# GPC1 Glypican-1 in Gallus gallus

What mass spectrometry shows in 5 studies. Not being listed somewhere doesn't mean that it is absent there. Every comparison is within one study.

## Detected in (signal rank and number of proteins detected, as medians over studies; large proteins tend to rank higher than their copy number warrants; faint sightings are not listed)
- brain  #1500 of 6300 (1 study)
- chondrogenic micromass culture  #2600 of 5900 (1 study)
- bursa of Fabricius (Gallus gallus with Reticuloendotheliosis virus)  #3200 of 5600 (1 study)
- midbrain  #4000 of 5800 (1 study)

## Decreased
- day 15 vs day 1 of chondrogenic culture [chondrogenic micromass cultures from chicken embryonic limb bud chondroprogenitor cells]: quantified only in Day 1 (n=3)
- day 6 vs day 1 of chondrogenic culture [chondrogenic micromass cultures from chicken embryonic limb bud chondroprogenitor cells]: 2.8-fold (n=3)

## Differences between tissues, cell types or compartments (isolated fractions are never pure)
- migrasomes (collagen) vs cell body [Gallus gallus embryo cells]: 2.4-fold higher (n=3)
- migrasomes (trypsin) vs cell body [Gallus gallus embryo cells]: 2-fold higher (n=2)